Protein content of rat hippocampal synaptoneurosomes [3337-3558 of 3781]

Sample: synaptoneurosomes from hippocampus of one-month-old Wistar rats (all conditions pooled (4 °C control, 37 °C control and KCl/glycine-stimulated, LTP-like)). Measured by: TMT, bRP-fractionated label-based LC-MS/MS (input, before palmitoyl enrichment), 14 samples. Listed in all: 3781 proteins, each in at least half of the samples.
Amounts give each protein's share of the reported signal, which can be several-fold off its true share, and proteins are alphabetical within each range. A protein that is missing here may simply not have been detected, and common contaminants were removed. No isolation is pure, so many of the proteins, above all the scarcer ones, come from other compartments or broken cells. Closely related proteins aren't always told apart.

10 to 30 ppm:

| symbol | protein id | description |
| --- | --- | --- |
| Aasdhppt | B2RYJ4 | L-aminoadipate-semialdehyde dehydrogenase-phosphopantetheinyl transferase |
| Abcb10 | Q5FVL8 | ATP-binding cassette sub-family B member 10, mitochondrial |
| Abcb6 | O70595 | ATP-binding cassette sub-family B member 6 |
| Ace | P47820 | Angiotensin-converting enzyme |
| Acss2 | G3V9U0 | Propionate--CoA ligase |
| Acy3 | Q5M876 | N-acyl-aromatic-L-amino acid amidohydrolase (carboxylate-forming) |
| Agap1 | A0A0G2K847 | Arf-GAP with GTPase, ANK repeat and PH domain-containing protein 1 |
| Ahctf1 | D3ZZZ0 | AT hook containing transcription factor 1 |
| Aip | Q5FWY5 | AH receptor-interacting protein |
| Arf2 | P84082 | ADP-ribosylation factor 2 |
| Arhgef11 | Q9ES67 | Rho guanine nucleotide exchange factor 11 |
| Arl6ip1 | Q7TMZ5 | ADP-ribosylation factor like GTPase 6 interacting protein 1 |
| Armc8 | F1M943 | Armadillo repeat-containing protein 8 |
| Asphd2 | Q5HZW3 | Aspartate beta-hydroxylase domain-containing protein 2 |
| Bckdk | Q00972 | Branched-chain alpha-ketoacid dehydrogenase kinase |
| Cacfd1 | D4A9I3 | Calcium channel flower homolog |
| Ccdc136 | D4AAR7 | Coiled-coil domain containing 136 |
| Ccdc28a | Q498D0 | Coiled-coil domain containing 28A |
| Ccdc90b | Q4V897 | Coiled-coil domain-containing protein 90B, mitochondrial |
| Cck | P01355 | Cholecystokinin |
| Ccnyl1 | F1M4U0 | Cyclin Y-like 1 |
| Cdk18 | O35832 | Cyclin-dependent kinase 18 |
| Chmp3 | Q8CGS4 | Charged multivesicular body protein 3 |
| Cmip | F1M8D3 | C-Maf-inducing protein |
| Cnnm3 | D4ACK7 | Metal transporter |
| Commd3 | Q6P9U3 | COMM domain-containing protein 3 |
| Ctcf | Q9R1D1 | Transcriptional repressor CTCF |
| Cul7 | D3ZEF4 | Cullin-7 |
| Dcakd | Q6AY55 | Dephospho-CoA kinase domain-containing protein |
| Dctn5 | G3V8C0 | Dynactin subunit 5 |
| Ddr1 | Q63474 | Epithelial discoidin domain-containing receptor 1 |
| Ddx19a | Q68FX3 | RNA helicase |
| Dnph1 | O35820 | 5-hydroxymethyl-dUMP N-hydrolase |
| Doc2a | P70611 | Double C2-like domain-containing protein alpha |
| Eif4g3 | D4A554 | Eukaryotic translation initiation factor 4 gamma, 3 |
| Eny2 | D3ZWF5 | Transcription and mRNA export factor ENY2 |
| Extl2 | B1WC59 | Exostosin-like 2 |
| Fam117b | F1M8D5 | Family with sequence similarity 117, member B |
| Fkbp5 | Q5U2T9 |  |
| Fnta | Q04631 | Protein farnesyltransferase/geranylgeranyltransferase type-1 subunit alpha |
| Gabrb2 | P63138 | Gamma-aminobutyric acid receptor subunit beta-2 |
| Galnt16 | F1LQN1 | Polypeptide N-acetylgalactosaminyltransferase |
| Gna12 | Q63210 | Guanine nucleotide-binding protein subunit alpha-12 |
| Gorasp1 | O35254 | Golgi reassembly-stacking protein 1 |
| Gosr2 | O35165 | Golgi SNAP receptor complex member 2 |
| Gpc4 | Q642B0 | Glypican 4 |
| Gsdme | A0A0G2K6Y3 | Gasdermin E |
| Hdac1/Hdac3 | Q4QQW4 | Histone deacetylase 1 |
| Heatr5b | F1LST0 | HEAT repeat-containing protein 5B |
| Herc2 | D4ACN3 | HECT-type E3 ubiquitin transferase |
| Htatip2 | A0A0G2QC15 | Protein HTATIP2 |
| Kcmf1 | A0A0G2JX46 | E3 ubiquitin-protein ligase KCMF1 |
| Kpna4 | Q56R17 | Importin subunit alpha |
| LOC691056 | Q63003 | 5E5 antigen |
| Lpgat1l1 | Q6TXI6 | LRRGT00013 |
| Luc7l | G3V9R0 |  |
| Map3k5 | D3ZZH6 | mitogen-activated protein kinase kinase kinase |
| Mapk15 | Q9Z2A6 | Mitogen-activated protein kinase 15 |
| Mapk8ip1 | Q9R237 | C-Jun-amino-terminal kinase-interacting protein 1 |
| Mapk9 | P49186 | Mitogen-activated protein kinase 9 |
| Mavs | Q66HG9 | Mitochondrial antiviral-signaling protein |
| Mdga2 | P60756 | MAM domain-containing glycosylphosphatidylinositol anchor protein 2 |
| Metap2 | P38062 | Methionine aminopeptidase 2 |
| Mia2 | D3ZVL1 | MIA SH3 domain ER export factor 2 |
| Mipep | Q01992 | Mitochondrial intermediate peptidase |
| Mon2 | D3ZCG3 | Protein MON2 homolog |
| Mpdz | O55164 | Multiple PDZ domain protein |
| Mpv17 | Q5BK62 | Mitochondrial inner membrane protein Mpv17 |
| Mrpl4 | D4A131 | Large ribosomal subunit protein uL4m |
| Mrpl45 | D4A104 | Large ribosomal subunit protein mL45 |
| Mrps26 | Q9EPJ3 | Small ribosomal subunit protein mS26 |
| Mtif2 | F7FDM3 |  |
| Mtmr9 | Q5XIN4 |  |
| Nars2 | A0A0G2K7D7 | asparagine--tRNA ligase |
| Nrsn1 | G3V892 | Neurensin 1 |
| Nubpl | D3ZFQ3 | Iron-sulfur cluster transfer protein NUBPL |
| Oplah | P97608 | 5-oxoprolinase |
| Osbpl2 | Q5BK47 | Oxysterol-binding protein |
| Pbrm1 | D3ZT52 | Polybromo 1 |
| Pde12 | Q6AXQ5 | 2',5'-phosphodiesterase 12 |
| Pdzd11 | B5DEN7 | PDZ domain containing 11 (Predicted), isoform CRA_c |
| Pelp1 | Q56B11 | Proline-, glutamic acid- and leucine-rich protein 1 |
| Pex16 | A0A0G2JWT6 | Peroxisomal membrane protein PEX16 |
| Pex5 | Q2M2R8 | Peroxisomal targeting signal 1 receptor |
| Pld2 | P70498 | Phospholipase D2 |
| Pnn | D3ZAY8 | Pinin |
| Prkcd | P09215 | Protein kinase C delta type |
| Prrc1 | Q3T1I4 | Protein PRRC1 |
| Ptk7 | D3ZHG3 |  |
| Pvalb | P02625 | Parvalbumin alpha |
| Rabep2 | Q62835 | Rab GTPase-binding effector protein 2 |
| Ranbp2 | D4A054 | E3 SUMO-protein ligase RanBP2 |
| Rangap1 | F1MAA5 | RAN GTPase activating protein 1 |
| Rasal2 | A0A0G2JTA7 | RAS protein activator like 2 |
| Rbm17 | Q6AY02 | Splicing factor 45 |
| Rbm25 | F1LT30 | RNA binding motif protein 25 |
| Rgs6 | A0A0G2JUG4 | Regulator of G-protein signaling 6 |
| Rims2 | Q9JIS1 | Regulating synaptic membrane exocytosis protein 2 |
| Rnf31 | E9PU29 | RBR-type E3 ubiquitin transferase |
| Rpl22l2 | D3ZSF9 | Ribosomal protein L22-like 2 |
| Rragc | Q0D2L6 | Ras-related GTP-binding protein |
| Rtn4r | Q99M75 | Reticulon-4 receptor |
| Sardh | Q64380 | Sarcosine dehydrogenase, mitochondrial |
| Slit3 | O88280 | Slit homolog 3 protein |
| Smim26 | D4ABV0 | Small integral membrane protein 26 |
| Snap23 | O70377 | Synaptosomal-associated protein 23 |
| Snapin | P60192 | SNARE-associated protein Snapin |
| Sncg | Q63544 | Gamma-synuclein |
| Snrnp70 | B2RZ74 |  |
| Snx16 | P57769 | Sorting nexin-16 |
| Spta1 | D4A678 | Spectrin alpha chain, erythrocytic 1 |
| Srp54 | Q6AYB5 | Signal recognition particle subunit SRP54 |
| Srp68 | B2RYI2 | Signal recognition particle subunit SRP68 |
| Srp72 | D4A7R0 | Signal recognition particle subunit SRP72 |
| Stim2 | D4A5X1 | Stromal interaction molecule 2 |
| Supt16h | D4A4J0 | FACT complex subunit |
| Them6 | Q5XIE1 | Protein THEM6 |
| Tmed5 | Q6AXN3 | Transmembrane emp24 domain-containing protein 5 |
| Tmem132b | A0A0G2K3D9 | Transmembrane protein 132B |
| Tmem132e | A0A096MJF9 | Transmembrane protein 132E |
| Tmem186 | Q4KLZ1 | Transmembrane protein 186 |
| Tmod1 | P70567 | Tropomodulin-1 |
| Tmt1a | Q3KRE2 | Thiol methyltransferase 1A |
| Tnpo3 | D4AAM0 | Transportin 3 |
| Trmu | B1WC37 | Mitochondrial tRNA-specific 2-thiouridylase 1 |
| Tub | O88808 | Tubby protein homolog |
| Tubg1 | P83888 | Tubulin gamma-1 chain |
| Ube4a | Q6P7A2 | Ubiquitin conjugation factor E4 A |
| Unc80 | D3ZXX3 | Unc-80 homolog, NALCN channel complex subunit |
| Uvrag | D3ZKE1 | UV radiation resistance associated |
| Vamp3 | P63025 | Vesicle-associated membrane protein 3 |
| Vars2 | Q6MG21 | Valine--tRNA ligase, mitochondrial |
| Vps16 | Q642A9 |  |
| Vps18 | B5DFJ4 | Vacuolar protein sorting-associated protein 18 homolog |
| Wdr45 | Q5U2Y0 | WD repeat domain phosphoinositide-interacting protein 4 |
| Xpnpep3 | B5DEQ3 | Xaa-Pro aminopeptidase 3 |
| Yme1l1 | Q925S8 | ATP-dependent zinc metalloprotease YME1L1 |
| Zc3h4 | D3ZVW3 | Zinc finger CCCH-type containing 4 |

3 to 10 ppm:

| gene | protein id | description |
| --- | --- | --- |
| Abcb1 | P43245 | ATP-dependent translocase ABCB1 |
| Abhd17c | B5DFK7 | Alpha/beta hydrolase domain-containing protein 17C |
| Agtrap | Q642A2 | Type-1 angiotensin II receptor-associated protein |
| Akap10 | F1LNB3 | A-kinase anchoring protein 10 |
| Ankrd28 | F1M400 | Ankyrin repeat domain 28 |
| Anks1a | D4AC12 | Ankyrin repeat and SAM domain-containing protein 1A |
| Apbb1ip | D3ZDZ1 | Amyloid beta A4 precursor protein-binding family B member 1-interacting protein |
| Arih1 | D3ZXL1 | E3 ubiquitin-protein ligase ARIH1 |
| Atp11c | D3ZFC5 | Phospholipid-transporting ATPase |
| Carmil1 | F1M0N7 | Capping protein regulator and myosin 1 linker 1 |
| Cdh4 | Q63149 | Cadherin-4 |
| Coq5 | Q4G064 | 2-methoxy-6-polyprenyl-1,4-benzoquinol methylase, mitochondrial |
| Cox11 | D3ZNJ0 | Cytochrome c oxidase copper chaperone COX11 |
| Cxcl12 | Q80YV8 | Stromal cell-derived factor 1 |
| Cygb | Q921A4 | Cytoglobin |
| Dennd10 | F1LNS2 | DENN domain containing 10 |
| Eif2b4 | Q63186 | Translation initiation factor eIF2B subunit delta |
| Eif6 | Q3KRD8 | Eukaryotic translation initiation factor 6 |
| Epha7 | P54759 | Ephrin type-A receptor 7 |
| Fam219a | D4AAI7 | Family with sequence similarity 219, member A |
| Fry | A0A096MKB4 | FRY microtubule binding protein |
| Fuom | D4ACG8 | Fucose mutarotase |
| Gatb | M0R4L6 | Glutamyl-tRNA(Gln) amidotransferase subunit B, mitochondrial |
| Hccs | D3ZL85 | Holocytochrome c-type synthase |
| Hexa | Q641X3 | Beta-hexosaminidase subunit alpha |
| Igf2r | G3V824 | Cation-independent mannose-6-phosphate receptor |
| Inpp5k | A0A0G2K2Z2 | Inositol polyphosphate-5-phosphatase K |
| Jmy | M0R8J3 | Junction mediating and regulatory protein, p53 cofactor |
| Kcnt2 | Q6UVM4 | Potassium channel subfamily T member 2 |
| Kctd4 | D3ZXL9 | Potassium channel tetramerization domain containing 4 |
| Kif3c | O55165 | Kinesin-like protein KIF3C |
| Kndc1 | D4A8Q2 | Kinase non-catalytic C-lobe domain-containing protein 1 |
| Lamb1 | D3ZQN7 | Laminin subunit beta-1 |
| Lias | Q5XIH4 | Lipoyl synthase, mitochondrial |
| Lyst | A0A0G2K5V4 | Lysosomal trafficking regulator |
| Mmaa | D3ZNY3 | Metabolism of cobalamin associated A |
| Mms19 | M0R6T4 | MMS19 nucleotide excision repair protein |
| Mrpl46 | Q5RK00 | Large ribosomal subunit protein mL46 |
| Nop56 | Q4KLK7 | Nucleolar protein 56 |
| Nptx2 | P97738 | Neuronal pentraxin-2 |
| Nudt2 | Q6PEC0 | Bis(5'-nucleosyl)-tetraphosphatase [asymmetrical] |
| Nup133 | D3Z8B2 | Nuclear pore complex protein Nup133 |
| Otud7a | D4ABZ4 | ubiquitinyl hydrolase 1 |
| Oxsr1 | D3ZUC9 | Serine/threonine-protein kinase OSR1 |
| Pik3r1 | Q63787 | Phosphatidylinositol 3-kinase regulatory subunit alpha |
| Pikfyve | D3ZYT8 | 1-phosphatidylinositol 3-phosphate 5-kinase |
| Polr2e | B0BNE2 | DNA-directed RNA polymerases I, II, and III subunit RPABC1 |
| Qsox2 | D3ZP13 | Sulfhydryl oxidase |
| Ralgapb | P86410 | Ral GTPase-activating protein subunit beta |
| Ranbp3 | M0R5Q3 | RAN binding protein 3 |
| Rars2 | F7FFR1 | Probable arginine--tRNA ligase, mitochondrial |
| Rbbp9 | O88350 | Serine hydrolase RBBP9 |
| Rcc1 | B1H227 | Regulator of chromosome condensation 1 |
| Ripor1 | Q4FZU8 | Rho family-interacting cell polarization regulator 1 |
| Sash1 | F1LU97 | SAM and SH3 domain containing 1 |
| Selenos | Q8VHV8 | Selenoprotein S |
| Shc3 | O70143 | SHC-transforming protein 3 |
| Slc25a19 | Q6AYL0 | Mitochondrial thiamine pyrophosphate carrier |
| Smim12 | D4ACP2 | Small integral membrane protein 12 |
| Snx17 | Q6AYS6 | Sorting nexin-17 |
| Spns1 | Q2YDU8 | Protein spinster homolog 1 |
| Stk11 | D4AE59 | Serine/threonine-protein kinase STK11 |
| Stk39 | O88506 | STE20/SPS1-related proline-alanine-rich protein kinase |
| Ston2 | D4AB66 | Stonin-2 |
| Stx8 | Q9Z2Q7 | Syntaxin-8 |
| Sun1 | Q5U2W0 | Unc-84 homolog A (C. elegans) |
| Synm | A0A096MK54 | Synemin |
| Syt17 | Q62807 | Synaptotagmin-17 |
| Tanc1 | Q6F6B3 | Protein TANC1 |
| Tbce | Q5FVQ9 | Tubulin-specific chaperone E |
| Timmdc1 | Q6AY94 | Complex I assembly factor TIMMDC1, mitochondrial |
| Tmem120a | Q5HZE2 | Transmembrane protein 120A |
| Tmem214 | A1L1L2 | Transmembrane protein 214 |
| Tmem266 | D3ZYW8 | Transmembrane protein 266 |
| Tmtc3 | D3ZUJ8 | dolichyl-phosphate-mannose--protein mannosyltransferase |
| Trappc10 | F1MAQ4 | Trafficking protein particle complex subunit 10 |
| Trappc2b | D3ZVF4 | Trafficking protein particle complex subunit 2B |
| Trhde | Q10836 | Thyrotropin-releasing hormone-degrading ectoenzyme |
| Trnt1 | Q4VBH2 | CCA tRNA nucleotidyltransferase 1, mitochondrial |
| Tubgcp2 | B2RYP8 |  |
| Vbp1 | M0R919 |  |
| Vps36 | P0C0A2 | Vacuolar protein-sorting-associated protein 36 |
| Wdr59 | D3ZGZ9 | WD repeat domain 59 |
| Wdr91 | B2RYI0 | WD repeat-containing protein 91 |